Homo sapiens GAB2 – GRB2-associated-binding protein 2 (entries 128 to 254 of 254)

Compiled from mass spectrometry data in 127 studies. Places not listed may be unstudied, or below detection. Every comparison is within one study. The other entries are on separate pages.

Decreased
* human K562 leukemia cells; CDS2 knockout vs control sgRNA: 1.5-fold (n=4)
* human K562 chronic myeloid leukemia cells and their imatinib-resistant derivative ImR; imatinib-resistant ImR vs parental K562, both drug-free: 2.4-fold (n=4)
* extracellular vesicles secreted by human MOLM-14 acute myeloid leukemia cells; 100 nM crenolanib vs DMSO control: 2.6-fold (n=3)
* extracellular vesicles secreted by human MOLM-14 acute myeloid leukemia cells; 10 nM crenolanib plus 50 nM HPI-1 vs DMSO control: 2.1-fold (n=3)
* human OMM2.5 uveal melanoma cells expressing Cas9 with a doxycycline-inducible CDS2 sgRNA; doxycycline-induced CDS2 knockout vs DMSO vehicle: 1.4-fold (n=3)
* human PANC-1 pancreatic cancer cells; PRLX-93936 (500 nM, 10 h) vs DMSO: 1.6-fold (n=3)
* human PaTu-8902 pancreatic cancer cells; 5 uM brequinar (24 h) vs DMSO: 1.4-fold (n=3)
* human SEM B-cell acute lymphoblastic leukemia cells carrying an auxin-inducible degron on CTCF; CTCF degradation by IAA (48 h) vs untreated: 1.4-fold (n=3)
* human SH-SY5Y neuroblastoma cells; differentiation for 10 days vs undifferentiated, wild type: 2.6-fold (n=3)
* human SU-DHL-6 diffuse large B cell lymphoma cells; DOT1L inhibitor plus EZH2 inhibitor vs DMSO: 1.6-fold (n=4)
* PMA-differentiated human THP-1 macrophages; MVA infection (12 h) vs mock-infected (12 h): 1.7-fold (n=2)
* PMA-differentiated human THP-1 macrophages; MVA infection with cytosine arabinoside (12 h) vs mock-infected (12 h): 1.8-fold (n=2)

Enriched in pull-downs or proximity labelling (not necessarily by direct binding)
* streptavidin pull-downs with biotinylated monobodies from human K562 cell lysate; AS25 monobody pull-down vs HA4 Y87A control monobody pull-down: 11-fold (n=3)
* BioID streptavidin pull-downs from human melanoma cells; MCAM-BirA*-HA pull-down vs Lyn11-BirA*-HA pull-down: 3-fold (n=3)

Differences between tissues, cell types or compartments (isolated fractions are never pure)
* extracellular vesicles from conditioned medium of human Jurkat cells; 100,000 g pellet vs 10,000 g pellet: 2.6-fold higher (n=3)

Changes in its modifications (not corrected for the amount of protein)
* S133 phosphorylation (Q9UQC2): human Jurkat T cells; activation for 18 h vs unstimulated: 2.4-fold lower (n=3)
* S140 phosphorylation (Q9UQC2): human BT-474 cells; 10% serum (10 min) vs untreated: 34-fold lower (n=4)
* S140 and/or S141 phosphorylation (Q9UQC2): primary human monocyte-derived macrophages differentiated in vitro from blood CD14+ monocytes; M2a (M-CSF, then IL-4 and IL-13) vs M1 (GM-CSF, then LPS and IFN-γ): 4.9-fold higher (n=4)
* S141 phosphorylation (Q9UQC2): human HaCaT cells; 10% serum (10 min) vs untreated: 3.3-fold higher (n=4)
* S141 phosphorylation (Q9UQC2): human T24 bladder cancer cells; hypoxia and glucose deprivation vs normoxia and glucose-replete: 2.2-fold lower (n=3)
* S148 phosphorylation (Q9UQC2): human BT-474 cells; 10% serum (10 min) vs untreated: 2.1-fold higher (n=4)
* S159 phosphorylation (Q9UQC2): human skin-derived mast cells cultured from skin; SCF (8 min) vs untreated: quantified only in SCF 8 min (n=3)
* S159 phosphorylation (Q9UQC2): human skin-derived mast cells cultured from skin; SCF (30 min) vs untreated: quantified only in SCF 30 min (n=3)
* S159 phosphorylation (Q9UQC2): human skin-derived mast cells cultured from foreskin tissue; SCF (8 min) vs untreated: quantified only in SCF 8 min (n=3)
* S159 phosphorylation (Q9UQC2): human skin-derived mast cells cultured from foreskin tissue; SCF (30 min) vs untreated: quantified only in SCF 30 min (n=3)
* S210 phosphorylation (Q9UQC2): human HaCaT cells; 10% serum (10 min) vs untreated: 5-fold higher (n=4)
* S210 phosphorylation (Q9UQC2): human ML-1 cells; 10% serum (10 min) vs untreated: 1.6-fold higher (n=4)
* S210 phosphorylation (Q9UQC2): human RPE-1 retinal pigment epithelial cells; kinase-dead DYRK1A(K188R)-SFB vs wild-type DYRK1A-SFB overexpression: 1.3-fold higher (n=4)
* S210 phosphorylation (Q9UQC2): human skin-derived mast cells cultured from skin; SCF (8 min) vs untreated: 2.2-fold higher (n=3)
* S210 phosphorylation (Q9UQC2): human skin-derived mast cells cultured from skin; SCF (30 min) vs untreated: 2.4-fold higher (n=3)
* S210 phosphorylation (Q9UQC2): human skin-derived mast cells cultured from foreskin tissue; SCF (8 min) vs untreated: 2.2-fold higher (n=3)
* S210 phosphorylation (Q9UQC2): human skin-derived mast cells cultured from foreskin tissue; SCF (30 min) vs untreated: 2.4-fold higher (n=3)
* S210 phosphorylation (Q9UQC2): human pluripotent stem cells differentiating into cerebral organoids; 1 day vs 0 min of differentiation: 1.9-fold higher (n=4)
* S210 phosphorylation (Q9UQC2): human pluripotent stem cells differentiating into cerebral organoids; 4 days vs 0 min of differentiation: 3.3-fold higher (n=4)
* S210 phosphorylation (Q9UQC2): human pluripotent stem cells differentiating into cerebral organoids; 8 days vs 0 min of differentiation: 3.7-fold higher (n=4)
* S223 phosphorylation (Q9UQC2): human HepG2 cells; 10% serum (10 min) vs untreated: 9.3-fold higher (n=4)
* S223 phosphorylation (Q9UQC2): human pluripotent stem cells differentiating into cerebral organoids; 4 days vs 0 min of differentiation: 1.7-fold higher (n=4)
* S223 phosphorylation (Q9UQC2): human pluripotent stem cells differentiating into cerebral organoids; 8 days vs 0 min of differentiation: 1.7-fold higher (n=4)
* S264 phosphorylation (Q9UQC2): human cardiac myocytes (HCM) in culture; 10% serum (10 min) vs untreated: 3.2-fold higher (n=4)
* S264 phosphorylation (Q9UQC2): human DLD-1 cells; 10% serum (10 min) vs untreated: 1.6-fold higher (n=4)
* S264 phosphorylation (Q9UQC2): human HepG2 cells; 10% serum (10 min) vs untreated: 3.6-fold higher (n=4)
* S264 phosphorylation (Q9UQC2): human ML-1 cells; 10% serum (10 min) vs untreated: 3.1-fold higher (n=4)
* S264 phosphorylation (Q9UQC2): human SH-SY5Y neuroblastoma cells, serum-starved for 4 h; 1Ins analog (10 nM, 15 min) vs unstimulated: quantified only in 1Ins analog (n=6)
* S368 phosphorylation (Q9UQC2): human PANC-1 pancreatic carcinoma cells; vvDD-IL2 vaccinia virus infection vs mock: 1.5-fold lower (n=4)
* S368 phosphorylation (Q9UQC2): human RC-K8 lymphoma cell clones; ZNF217 knockout vs wild type: 2.3-fold higher (n=4)
* S405 phosphorylation (Q9UQC2): human cardiac myocytes (HCM) in culture; 10% serum (10 min) vs untreated: 1.6-fold lower (n=4)
* S405 phosphorylation (Q9UQC2): human HepG2 cells; 10% serum (10 min) vs untreated: 57-fold lower (n=4)
* S405 phosphorylation (Q9UQC2): human OVCAR5 ovarian cancer cells; cisplatin for 24 h vs untreated, V5-CT45 cells: 1.7-fold lower (n=4)
* S405 phosphorylation (Q9UQC2): human RPE-1 retinal pigment epithelial cells; DYRK1A(WT)-SFB overexpression vs parental: 1.5-fold lower (n=4)
* S405 phosphorylation (Q9UQC2): differentiated human SGBS adipocytes at day 12; 2 µM rosiglitazone vs solvent control: 4.4-fold higher (n=4)
* S405 phosphorylation (Q9UQC2): differentiated human SGBS adipocytes at day 12 vs human SGBS preadipocytes; differentiated adipocytes (solvent) vs preadipocytes: 3.1-fold lower (n=4)
* S425 phosphorylation (Q9UQC2): human skin-derived mast cells cultured from skin; SCF (8 min) vs untreated: quantified only in SCF 8 min (n=3)
* S425 phosphorylation (Q9UQC2): human skin-derived mast cells cultured from skin; SCF (30 min) vs untreated: quantified only in SCF 30 min (n=3)
* S425 phosphorylation (Q9UQC2): human skin-derived mast cells cultured from foreskin tissue; SCF (8 min) vs untreated: quantified only in SCF 8 min (n=3)
* S425 phosphorylation (Q9UQC2): human skin-derived mast cells cultured from foreskin tissue; SCF (30 min) vs untreated: quantified only in SCF 30 min (n=3)
* S480 phosphorylation (Q9UQC2): human BT-474 cells; 10% serum (10 min) vs untreated: 58-fold higher (n=4)
* S480 phosphorylation (Q9UQC2): human cardiac myocytes (HCM) in culture; 10% serum (10 min) vs untreated: 1.8-fold higher (n=4)
* S480 phosphorylation (Q9UQC2): human DLD-1 cells; 10% serum (10 min) vs untreated: 4.5-fold higher (n=4)
* S480 phosphorylation (Q9UQC2): human ML-1 cells; 10% serum (10 min) vs untreated: 44-fold higher (n=4)
* S480 phosphorylation (Q9UQC2): human skin-derived mast cells cultured from skin; SCF (8 min) vs untreated: quantified only in SCF 8 min (n=3)
* S543 phosphorylation (Q9UQC2): human BL-2 Burkitt lymphoma cells; 30 min anti-IgM stimulation vs unstimulated, both with DMSO solvent: 1.9-fold higher (n=2)
* S543 phosphorylation (Q9UQC2): human BT-474 cells; 10% serum (10 min) vs untreated: 8.4-fold higher (n=4)
* S543 phosphorylation (Q9UQC2): human cardiac myocytes (HCM) in culture; 10% serum (10 min) vs untreated: 2.9-fold higher (n=4)
* S543 phosphorylation (Q9UQC2): human D425 medulloblastoma cells; bFGF (50 ng/ml, 5 min) vs PBS, both with DMSO pretreatment: 2.8-fold higher (n=3)
* S543 phosphorylation (Q9UQC2): human D425 medulloblastoma cells; bFGF (50 ng/ml, 5 min) vs PBS, both with Prostetin pretreatment: 2.9-fold higher (n=3)
* S543 phosphorylation (Q9UQC2): human DLD-1 cells; 10% serum (10 min) vs untreated: 21-fold higher (n=4)
* S543 phosphorylation (Q9UQC2): human HaCaT cells; 10% serum (10 min) vs untreated: 32-fold higher (n=4)
* S543 phosphorylation (Q9UQC2): human HCT116 cells; Salmonella infection (30 min) vs uninfected: 2.8-fold lower (n=3)
* S543 phosphorylation (Q9UQC2): human HCT116 cells; Salmonella infection for 2 h vs 30 min: 2.2-fold higher (n=3)
* S543 phosphorylation (Q9UQC2): human ML-1 cells; 10% serum (10 min) vs untreated: 11-fold higher (n=4)
* S543 phosphorylation (Q9UQC2): human OVCAR-8 ovarian cancer cells; brigatinib (2.5 µM, 1 h) vs untreated: 1.7-fold lower (n=3)
* S543 phosphorylation (Q9UQC2): human SH-SY5Y neuroblastoma cells stably expressing TrkA; NGF for 10 min vs unstimulated: 3.4-fold higher (n=3)
* S543 phosphorylation (Q9UQC2): human SH-SY5Y neuroblastoma cells stably expressing TrkA; trametinib pretreatment vs no inhibitor, both stimulated with NGF for 45 min: 8.4-fold lower (n=3)
* S543 phosphorylation (Q9UQC2): human SH-SY5Y neuroblastoma cells stably expressing TrkA; trametinib plus gefitinib pretreatment vs no inhibitor, both stimulated with NGF for 45 min: 6.8-fold lower (n=3)
* S543 phosphorylation (Q9UQC2): human SH-SY5Y neuroblastoma cells stably expressing TrkB; BDNF for 10 min vs unstimulated: 4.8-fold higher (n=3); this study has 3 more such comparisons
* S543 phosphorylation (Q9UQC2): human SH-SY5Y neuroblastoma cells, serum-starved for 4 h; insulin (10 nM, 15 min) vs unstimulated: 2.8-fold higher (n=5)
* S543 phosphorylation (Q9UQC2): human SH-SY5Y neuroblastoma cells, serum-starved for 4 h; IGF-1 (10 nM, 15 min) vs unstimulated: 2.9-fold higher (n=6)
* S543 phosphorylation (Q9UQC2): human SH-SY5Y neuroblastoma cells, serum-starved for 4 h; 1Ins analog (10 nM, 15 min) vs unstimulated: 3.8-fold higher (n=6)
* S543 phosphorylation (Q9UQC2): human pluripotent stem cells differentiating into cerebral organoids; 8 days vs 0 min of differentiation: 1.5-fold higher (n=4)
* S543 phosphorylation (Q9UQC2): human WM239a melanoma cells stably expressing BRAF V600E; trametinib (1 µM, 2 h) vs DMSO: 8.3-fold lower (n=4)
* S623 phosphorylation (Q9UQC2): human HaCaT cells; 10% serum (10 min) vs untreated: 1.6-fold lower (n=4)
* S623 phosphorylation (Q9UQC2): human skin-derived mast cells cultured from skin; SCF (8 min) vs untreated: 11-fold higher (n=3)
* S623 phosphorylation (Q9UQC2): human skin-derived mast cells cultured from skin; SCF (30 min) vs untreated: 7.7-fold higher (n=3)
* S623 phosphorylation (Q9UQC2): human skin-derived mast cells cultured from foreskin tissue; SCF (8 min) vs untreated: 11-fold higher (n=3)
* S623 phosphorylation (Q9UQC2): human skin-derived mast cells cultured from foreskin tissue; SCF (30 min) vs untreated: 7.7-fold higher (n=3)
* S631 phosphorylation (Q9UQC2): human skin-derived mast cells cultured from skin; SCF (8 min) vs untreated: 6.5-fold higher (n=3)
* S631 phosphorylation (Q9UQC2): human skin-derived mast cells cultured from foreskin tissue; SCF (8 min) vs untreated: 6.5-fold higher (n=3)
* S634 phosphorylation (Q9UQC2): human skin-derived mast cells cultured from skin; SCF (8 min) vs untreated: quantified only in SCF 8 min (n=3)
* S634 phosphorylation (Q9UQC2): human skin-derived mast cells cultured from foreskin tissue; SCF (8 min) vs untreated: quantified only in SCF 8 min (n=3)
* T225 phosphorylation (Q9UQC2): human HepG2 cells; 10% serum (10 min) vs untreated: 45-fold lower (n=4)
* T259 and/or S264 phosphorylation (Q9UQC2): differentiated human SGBS adipocytes at day 12 vs human SGBS preadipocytes; differentiated adipocytes (solvent) vs preadipocytes: 3.3-fold higher (n=4)
* T319 phosphorylation (Q9UQC2): human WM239a melanoma cells stably expressing BRAF V600E; trametinib (1 µM, 2 h) vs DMSO: 6.1-fold lower (n=4)
* T385 phosphorylation (Q9UQC2): human D425 medulloblastoma cells; Prostetin (250 nM, 1 h) vs DMSO, both stimulated with bFGF: 2.1-fold lower (n=3)
* T391 phosphorylation (Q9UQC2): human cardiac myocytes (HCM) in culture; 10% serum (10 min) vs untreated: 2.2-fold higher (n=4)
* T391 phosphorylation (Q9UQC2): human HaCaT cells; 10% serum (10 min) vs untreated: 6.8-fold higher (n=4)
* T391 phosphorylation (Q9UQC2): human HepG2 cells; 10% serum (10 min) vs untreated: 2.5-fold higher (n=4)
* T391 phosphorylation (Q9UQC2): human ML-1 cells; 10% serum (10 min) vs untreated: 1.9-fold higher (n=4)
* T391 phosphorylation (Q9UQC2): differentiated human SGBS adipocytes at day 12; 2 µM rosiglitazone vs solvent control: 3-fold higher (n=4)
* T391 phosphorylation (Q9UQC2): human skin-derived mast cells cultured from skin; SCF (8 min) vs untreated: 2.4-fold higher (n=3)
* T391 phosphorylation (Q9UQC2): human skin-derived mast cells cultured from skin; SCF (30 min) vs untreated: 2.5-fold higher (n=3)
* T391 phosphorylation (Q9UQC2): human skin-derived mast cells cultured from foreskin tissue; SCF (8 min) vs untreated: 2.4-fold higher (n=3)
* T391 phosphorylation (Q9UQC2): human skin-derived mast cells cultured from foreskin tissue; SCF (30 min) vs untreated: 2.5-fold higher (n=3)
* T391 phosphorylation (Q9UQC2): human pluripotent stem cells differentiating into cerebral organoids; 4 days vs 0 min of differentiation: 2.6-fold higher (n=4)
* T391 phosphorylation (Q9UQC2): human pluripotent stem cells differentiating into cerebral organoids; 8 days vs 0 min of differentiation: 3.1-fold higher (n=4)
* Y266 phosphorylation (Q9UQC2): human K562 chronic myeloid leukemia cells and their imatinib-resistant derivative ImR; imatinib-resistant ImR vs parental K562, both drug-free: 9.2-fold lower (n=4)
* Y293 phosphorylation (Q9UQC2): human K562 chronic myeloid leukemia cells and their imatinib-resistant derivative ImR; imatinib-resistant ImR vs parental K562, both drug-free: 7.2-fold lower (n=4)
* Y452 phosphorylation (Q9UQC2): human HepG2 cells; 10% serum (10 min) vs untreated: 20-fold lower (n=4)
* Y476 phosphorylation (Q9UQC2): human DLD-1 cells; 10% serum (10 min) vs untreated: 46-fold lower (n=4)
* Y476 phosphorylation (Q9UQC2): human HepG2 cells; 10% serum (10 min) vs untreated: 39-fold higher (n=4)
* Y476 phosphorylation (Q9UQC2): human ML-1 cells; 10% serum (10 min) vs untreated: 13-fold lower (n=4)
* Y476 phosphotyrosine (pY-IP enriched phosphorylation) (Q9UQC2): human MV4-11 leukemia cells; 100 nM midostaurin vs vehicle: 11-fold lower (n=2)
* Y476 phosphotyrosine (pY-IP enriched phosphorylation) (Q9UQC2): human MV4-11 leukemia cells; 10000 nM midostaurin vs vehicle: 13-fold lower (n=2)
* Y476 tyrosine phosphorylation (Q9UQC2): human TMD8 B-cell lymphoma cells expressing analog-sensitive CSK-T266G; 3-IB-PP1 (15 min) vs DMSO: 1.7-fold lower (n=2)
* Y476 tyrosine phosphorylation (Q9UQC2): human TMD8 B-cell lymphoma cells; CSK inhibitor (120 min) vs DMSO: 2.1-fold higher (n=3)
* Y48 phosphorylation (Q9UQC2): human K562 chronic myeloid leukemia cells and their imatinib-resistant derivative ImR; imatinib-resistant ImR vs parental K562, both drug-free: 14-fold lower (n=4)
* Y491 phosphorylation (Q9UQC2): human ML-1 cells; 10% serum (10 min) vs untreated: 5.3-fold higher (n=4)
* Y614 phosphorylation (Q9UQC2): human SH-SY5Y neuroblastoma cells, serum-starved for 4 h; 1Ins analog (10 nM, 15 min) vs unstimulated: quantified only in 1Ins analog (n=6)
* Y614 phosphorylation (Q9UQC2): human skin-derived mast cells cultured from skin; SCF (8 min) vs untreated: quantified only in SCF 8 min (n=3)
* Y614 phosphorylation (Q9UQC2): human skin-derived mast cells cultured from foreskin tissue; SCF (8 min) vs untreated: quantified only in SCF 8 min (n=3)
* Y614 and/or S623 phosphorylation (Q9UQC2): human K562 chronic myeloid leukemia cells and their imatinib-resistant derivative ImR; imatinib-resistant ImR vs parental K562, both drug-free: 6.2-fold lower (n=4)
* Y614 and/or S623 phosphorylation (Q9UQC2): human K562 chronic myeloid leukemia cells and their imatinib-resistant derivative ImR; imatinib vs untreated in K562: 1.9-fold lower (n=4)
* Y643 phosphorylation (Q9UQC2): human K562 chronic myeloid leukemia cells and their imatinib-resistant derivative ImR; imatinib-resistant ImR vs parental K562, both drug-free: 12-fold lower (n=4)
* Y643 phosphorylation (Q9UQC2): human K562 chronic myeloid leukemia cells and their imatinib-resistant derivative ImR; imatinib vs untreated in K562: 3.2-fold lower (n=4)
* Y643 phosphorylation (Q9UQC2): human skin-derived mast cells cultured from skin; SCF (8 min) vs untreated: quantified only in SCF 8 min (n=3)
* Y643 phosphorylation (Q9UQC2): human skin-derived mast cells cultured from skin; SCF (30 min) vs untreated: quantified only in SCF 30 min (n=3)
* Y643 phosphorylation (Q9UQC2): human skin-derived mast cells cultured from foreskin tissue; SCF (8 min) vs untreated: quantified only in SCF 8 min (n=3)
* Y643 phosphorylation (Q9UQC2): human skin-derived mast cells cultured from foreskin tissue; SCF (30 min) vs untreated: quantified only in SCF 30 min (n=3)